## Zea mays LOC100284899, Multiple organellar RNA editing factor 9 chloroplastic [C0P4F3]

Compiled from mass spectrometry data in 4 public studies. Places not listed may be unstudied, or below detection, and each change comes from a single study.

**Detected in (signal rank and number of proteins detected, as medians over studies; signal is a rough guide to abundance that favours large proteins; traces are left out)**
leaf: rank 590 of 1500 (2 studies, 530 to 650)
leaf (Zea mays with Bipolaris maydis): rank 420 of 680 (1 study)

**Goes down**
leaves of popcorn inbred line P2 (high nitrogen use efficiency) at V6 stage | low nitrogen (10% N) vs high nitrogen (100% N) | 2.2x (n=3)
leaves of popcorn inbred line L80 (low nitrogen use efficiency) at V6 stage | low nitrogen (10% N) vs high nitrogen (100% N) | 1.9x (n=3)
RuBisCO-depleted leaf extracts of maize inbred B73 | drought (10 days) vs well-watered, in inbred B73 | 2x (n=3)